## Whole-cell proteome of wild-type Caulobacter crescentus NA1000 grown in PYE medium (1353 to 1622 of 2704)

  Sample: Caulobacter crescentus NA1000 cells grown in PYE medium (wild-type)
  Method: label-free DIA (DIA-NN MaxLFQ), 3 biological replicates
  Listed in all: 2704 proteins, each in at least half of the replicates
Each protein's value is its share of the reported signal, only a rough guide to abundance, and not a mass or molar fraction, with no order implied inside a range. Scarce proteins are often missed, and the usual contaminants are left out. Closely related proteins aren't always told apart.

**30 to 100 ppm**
bioC (Biotin synthesis protein bioC); ccmE (Cytochrome c-type biogenesis protein CcmE); CCNA_00001 (Putative pyruvate, phosphate dikinase regulatory protein); CCNA_00021 (Putative aerobic-type carbon monoxide dehydrogenase, large subunit CoxL); CCNA_00024 (Precorrin-2 dehydrogenase); CCNA_00042 (RNA-binding protein, YlxR family); CCNA_00057 (tRNA threonylcarbamoyl adenosine modification protein, YeaZ family); CCNA_00077 (Acyl-CoA dehydrogenase, long-chain specific).
CCNA_00119 (TsaA-like domain-containing protein); CCNA_00121 (DUF4440 domain-containing protein); CCNA_00135 (Trypsin-like peptidase); CCNA_00149 (Cro/CI-family transcriptional regulator); CCNA_00164 (O-antigen polymerase); CCNA_00190 (Acyl-CoA hydrolase); CCNA_00209 (Undecaprenyl-phosphomannose:protein mannosyltransferase); CCNA_00221 (Uncharacterized protein).
CCNA_00224 (TonB-dependent receptor protein); CCNA_00236 (Uncharacterized protein); CCNA_00256 (Pyridoxal kinase); CCNA_00260 (Glutathione S-transferase); CCNA_00263 (Uncharacterized protein); CCNA_00358 (Delta 3,5-delta2,4-dienoyl-CoA isomerase); CCNA_00363 (Acid phosphatase); CCNA_00369 (Magnesium and cobalt efflux protein corC-like protein).
CCNA_00401 (Enoyl-CoA hydratase); CCNA_00405 (Short chain dehydrogenase); CCNA_00410 (Acetyltransferase); CCNA_00411 (DUF1285 domain-containing protein); CCNA_00421 (7,8-dihydroneopterin aldolase); CCNA_00422 (SDR pteridine reductase); CCNA_00436 (Acyl-CoA dehydrogenase, short-chain specific); CCNA_00451 (TonB-dependent receptor).
CCNA_00457 (Phosphoenolpyruvate--protein phosphotransferase); CCNA_00467 (Oligosaccharide translocase/flippase); CCNA_00478 (Uncharacterized protein); CCNA_00494 (Transport protein); CCNA_00510 (Carboxymethylenebutenolidase); CCNA_00516 (Integral membrane protein); CCNA_00523 (Purine nucleoside phosphorylase); CCNA_00534 (Photosystem II stability/assembly factor-like protein).
CCNA_00582 (DUF1353 domain-containing protein); CCNA_00586 (LytR/AlgR-family transcriptional regulator); CCNA_00592 (Ferritin superfamily protein); CCNA_00600 (DUF4350 domain-containing protein); CCNA_00602 (von Willebrand factor type A domain protein); CCNA_00612 (L-asparaginase); CCNA_00639 (Heme:hemopexin-binding protein); CCNA_00668 (Capsular polysaccharide biosynthesis protein).
CCNA_00669 (Glycosyltransferase family 99 protein WbsX); CCNA_00671 (ABC-type polysaccharide/polyol phosphate export system, permease component); CCNA_00676 (PSK-family transcription factor); CCNA_00687 (Uncharacterized protein); CCNA_00751 (Conserved hypothetical membrane protein); CCNA_00782 (Aminobenzoyl-glutamate transport protein); CCNA_00809 (Quinone oxidoreductase); CCNA_00839 (Beta-glucosidase).
CCNA_00859 (Acetyltransferase, GNAT family); CCNA_00914 (Acetyltransferase); CCNA_00921 (Zinc metalloprotease); CCNA_00939 (MarR-family transcriptional regulator); CCNA_01016 (Copper resistance protein B); CCNA_01055 (GT1 family glyscosyl transferase); CCNA_01066 (Glycosyltransferase); CCNA_01100 (Acylamino-acid-releasing enzyme).
CCNA_01138 (DUF4440 domain-containing protein); CCNA_01176 (DUF2849 domain-containing protein); CCNA_01178 (Oxidoreductase); CCNA_01194 (TonB-dependent receptor SucA); CCNA_01198 (dTDP-4-dehydrorhamnose reductase); CCNA_01215 (Histidine triad (HIT) hydrolase); CCNA_01239 (Histidine kinase); CCNA_01243 (ATP-dependent helicase hrpB).
CCNA_01267 (NTF2 superfamily protein); CCNA_01297 (23S rRNA Gm2251 methyltransferase); CCNA_01335 (ABC-type multidrug transport system, ATPase component); CCNA_01343 (Ribosomal large subunit pseudouridine synthase C); CCNA_01372 (Cytokinin riboside 5'-monophosphate phosphoribohydrolase); CCNA_01373 (Lipoprotein); CCNA_01384 (Amidase family protein); CCNA_01439 (dTDP-glucose 4,6-dehydratase).
CCNA_01452 (DUF192 domain-containing protein); CCNA_01479 (Tetratricopeptide repeat family protein); CCNA_01486 (Fumarylacetoacetate (FAA) hydrolase family protein); CCNA_01491 (Cystathionine beta-lyase); CCNA_01505 (Uncharacterized protein); CCNA_01506 (Cystine transport ATP-binding protein); CCNA_01522 (ATP-dependent protease subunit); CCNA_01581 (Uncharacterized protein).
CCNA_01591 (DNA polymerase III epsilon-like protein); CCNA_01623 (Phosphohydrolase, MutT/nudix family); CCNA_01634 (Arylamine N-acetyltransferase); CCNA_01638 (Beta-lactamase family protein); CCNA_01644 (Chemotaxis motB protein); CCNA_01675 (Autotransporter assembly factor TamA); CCNA_01727 (Methyl-accepting chemotaxis protein); CCNA_01761 (YjgP/YjgQ family membrane permease).
CCNA_01779 (Uncharacterized protein); CCNA_01784 (Uncharacterized protein); CCNA_01801 (Uncharacterized protein); CCNA_01806 (Ferritin-like domain protein); CCNA_01829 (SalR-family ligand-binding transcriptional regulator); CCNA_01834 (Oxidoreductase); CCNA_01898 (Mg-dependent Dnase TatD); CCNA_01916 (Ribonuclease BN).
CCNA_01921 (FAD assembly factor SdhE); CCNA_01963 (DUF2155 domain-containing protein); CCNA_01977 (1-acyl-sn-glycerol-3-phosphate acyltransferase); CCNA_02007 (Lipoprotein releasing system transmembrane protein lolE); CCNA_02091 (Uncharacterized protein); CCNA_02100 (Uncharacterized protein); CCNA_02111 (PilF-related tetratricopeptide repeat protein); CCNA_02113 (Aspartate racemase).
CCNA_02130 (Pyruvate kinase); CCNA_02150 (Dimethylallyltransferase/geranyltranstransferase); CCNA_02161 (TetR-family transcriptional regulator); CCNA_02188 (PaaI-family thioesterase); CCNA_02203 (YceI-like domain protein); CCNA_02222 (5-methyltetrahydrofolate--homocysteine methyltransferase homocysteine-binding subunit); CCNA_02225 (ArsR family/SAM-dependent transcriptional regulator); CCNA_02240 (Glycerophosphoryl diester phosphodiesterase).
CCNA_02272 (Uncharacterized protein); CCNA_02275 (ABC transporter, periplasmic component); CCNA_02288 (tRNA synthetase class I, catalytic domain protein); CCNA_02301 (YdcF-like family protein); CCNA_02309 (EF hand domain protein); CCNA_02338 (DUF2987 domain-containing protein); CCNA_02343 (Putative pentapeptide repeat protein); CCNA_02346 (Arabinose-5-phosphate isomerase).
CCNA_02358 (FMN reductase); CCNA_02378 (SIMPL family protein); CCNA_02379 (Lipoprotein); CCNA_02408 (DUF2336 domain-containing protein); CCNA_02427 (dTTP/UTP pyrophosphatase); CCNA_02436 (Uncharacterized protein); CCNA_02538 (Endoglucanase E); CCNA_02548 (HAD family hydrolase).
CCNA_02555 (Adenosine 5'-monophosphoramidase); CCNA_02565 (Uncharacterized protein); CCNA_02573 (Proline hydroxylase); CCNA_02608 (DUF2939 domain-containing protein); CCNA_02650 (N-acetyl-anhydromuramyl-L-alanine amidase); CCNA_02680 (Conserved transmembrane protein); CCNA_02686 (N-carbamoyl-L-amino acid hydrolase); CCNA_02688 (Chitooligosaccharide deacetylase).
CCNA_02691 (TetR-family transcriptional regulator); CCNA_02725 (Choline dehydrogenase); CCNA_02726 (Gamma carbonic anhydrase family protein); CCNA_02806 (Nickel-cobalt-cadmium resistance protein NccC); CCNA_02917 (AAA-family ATPase); CCNA_02985 (Methyltransferase); CCNA_03056 (Limonene-1,2-epoxide hydrolase); CCNA_03068 (Glutathione S-transferase).
CCNA_03082 (Uncharacterized protein); CCNA_03089 (LprI domain-containing protein); CCNA_03093 (OsmC-related redox protein); CCNA_03171 (Histidine kinase); CCNA_03177 (Methylmalonyl-CoA mutase MeaA-like protein); CCNA_03179 (NADH-dependent flavin oxidoreductase); CCNA_03183 (Beta-lactamase family protein); CCNA_03185 (Glutathione S-transferase).
CCNA_03186 (DUF2855 domain-containing protein); CCNA_03190 (Low-specificity L-threonine aldolase); CCNA_03203 (Threo-3-hydroxyaspartate ammonia-lyase); CCNA_03211 (Dipeptide epimerase); CCNA_03222 (Ring hydroxylating dioxygenase, alpha-subunit); CCNA_03228 (Tetratricopeptide repeat family protein); CCNA_03242 (Succinic semialdehyde dehydrogenase); CCNA_03243 (NADP+-dependent gamma-glutamyl-gamma-aminobutyraldehyde dehydrogenase).
CCNA_03259 (Mannose-6-phosphate isomerase); CCNA_03260 (6-carboxy-5,6,7,8-tetrahydropterin synthase); CCNA_03285 (Magnesium and cobalt transport protein CorA); CCNA_03290 (DUF2199 domain-containing protein); CCNA_03296 (TetR-family transcriptional regulator); CCNA_03328 (PhzC/PhzF-family epimerase); CCNA_03330 (Nucleotidyltransferase family protein); CCNA_03389 (ABC transporter ATP-binding cassette domain protein).
CCNA_03403 (Small coiled-coil domain protein); CCNA_03416 (ADP-heptose:LPS heptosyltransferase); CCNA_03421 (2-polyprenylphenol 6-hydroxylase accessory protein ubiB); CCNA_03428 (UPF0335 protein CCNA_03428); CCNA_03435 (Peptidoglycan binding domain/FecR protein); CCNA_03445 (M28-family zinc metallopeptidase); CCNA_03481 (DNA integration/recombination/inversion protein); CCNA_03500 (FAD/FMN-containing dehydrogenase).
CCNA_03515 (Uncharacterized protein); CCNA_03564 (PaaI-family thioesterase-like protein); CCNA_03578 (DNA helicase); CCNA_03603 (Beta-lactamase family protein); CCNA_03648 (t(6)A37 threonylcarbamoyladenosine biosynthesis protein TsaE); CCNA_03655 (Dihydrofolate synthase/folylpolyglutamate synthase); CCNA_03677 (CoA-transferase family III protein); CCNA_03692 (Xanthine and CO dehydrogenases maturation factor, XdhC/CoxF family).
CCNA_03741 (DNA (cytosine-5-)-methyltransferase); CCNA_03778 (Integral membrane protein); CCNA_03789 (Uncharacterized protein); CCNA_03796 (Tellurium resistance protein terC); CCNA_03798 (tRNA 2-methylthioadenosine synthase-like protein); CCNA_03856 (Murein hydrolase A); CCNA_03898 (NTF2 superfamily protein); CCNA_03899 (Uncharacterized protein).
CCNA_03941 (Uncharacterized protein); cdzA (Type I secretion protein CdzA, transmembrane ATPase/peptidase); cerH (Ceramide hydroxylase); cerR (Ceramide reductase); cicA (Protein CicA); cleC (Single domain receiver protein CleC); cleD (Two-component receiver protein CleD); coaX (Type III pantothenate kinase).
corC (Magnesium and cobalt efflux protein CorC); cysA (Sulfate/thiosulfate import ATP-binding protein CysA); dgcA (GGDEF diguanylate cyclase DgcA); dnaE1 (DNA polymerase III subunit alpha); doc (Death on curing toxin protein doc); dprA (DNA recombination-mediator protein A, SMF family); dusA (tRNA-dihydrouridine(20/20a) synthase); fliF (Flagellar M-ring protein).
fliI (Flagellum-specific ATP synthase); fliO (Flagellar biosynthesis protein FliO); ftsE (Cell division ATP-binding protein FtsE); glnA2 (Glutamine synthetase); glnE (Bifunctional glutamine synthetase adenylyltransferase/adenylyl-removing enzyme); gloB (Hydroxyacylglutathione hydrolase); glpK (Glycerol kinase); gph (Phosphoglycolate phosphatase).
greB (Transcription elongation factor GreB); hemF (Oxygen-dependent coproporphyrinogen-III oxidase); hfsG (Glycosyltransferase hfsG); hisE (Phosphoribosyl-ATP pyrophosphatase); hisI (Phosphoribosyl-AMP cyclohydrolase); hldD (ADP-L-glycero-D-manno-heptose-6-epimerase); hrcA (Heat-inducible transcription repressor HrcA); htpX (Protease HtpX homolog).
iolR (Transcriptional regulator IolR); kdpD (Histidine kinase); kefB (Glutathione-regulated potassium-efflux system protein kefB); lipB (Octanoyltransferase); lovK (Photosensory histidine protein kinase LovK); lpxB (Lipid-A-disaccharide synthase); metXA (Homoserine O-acetyltransferase); mnmE (tRNA modification GTPase MnmE).
moaC (Cyclic pyranopterin monophosphate synthase); mrrA (Single domain receiver protein MrrA); mviN (Probable lipid II flippase MurJ); opgH (Glucans biosynthesis glucosyltransferase H); pflI (Polar flagellum positioning protein pflI); pleD (Response regulator PleD); plsY (Glycerol-3-phosphate acyltransferase); ppc (Phosphoenolpyruvate carboxylase).
pstC (Phosphate transport system permease protein); pth (Peptidyl-tRNA hydrolase); rbfA (Ribosome-binding factor A); rcdA (Regulator of CtrA degradation RcdA); recJ (Single-stranded-DNA-specific exonuclease RecJ); rlmE (Ribosomal RNA large subunit methyltransferase E); rnc (Ribonuclease 3); rnhA (Ribonuclease H).
rsmB (16S rRNA m5C methyltransferase RsmB); ruvB (Holliday junction branch migration complex subunit RuvB); spdR (Two-component receiver protein SpdR); spoT (GTP pyrophosphokinase rsh); stpC (Stalk cross-band protein StpC); tacA (AAA-family response regulator tacA); thiE (Thiamine-phosphate synthase); trpF (N-(5'-phosphoribosyl)anthranilate isomerase).
ubiG (Ubiquinone biosynthesis O-methyltransferase); upp (Uracil phosphoribosyltransferase); uvrC (UvrABC system protein C); uxaC (Uronate isomerase); vanR (Transcriptional regulator vanR); zapE (Cell division protein ZapE).